== rbmx-2 (RRM domain-containing protein), Caenorhabditis elegans ==

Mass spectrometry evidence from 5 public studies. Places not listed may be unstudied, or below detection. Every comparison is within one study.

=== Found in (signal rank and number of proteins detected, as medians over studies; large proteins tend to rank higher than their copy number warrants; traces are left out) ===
whole organism; no. 3100 of 5100 (3 studies, 3000 to 3300)
whole animal; no. 3900 of 6000 (1 study)

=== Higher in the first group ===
day 6 vs day 0, wild type, in insoluble protein aggregates from Caenorhabditis elegans: 2× (n=3)

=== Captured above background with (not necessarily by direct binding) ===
UV-crosslinked vs non-crosslinked oligo(dT) capture, wild type, in oligo(dT) pull-downs from young adult wild-type Caenorhabditis elegans worms: quantified only in WT crosslinked (n=2)
UV-crosslinked vs non-crosslinked oligo(dT) capture, vhl-1(ok161) mutant, in oligo(dT) pull-downs from young adult vhl-1(ok161) mutant Caenorhabditis elegans worms: quantified only in vhl-1 crosslinked (n=2)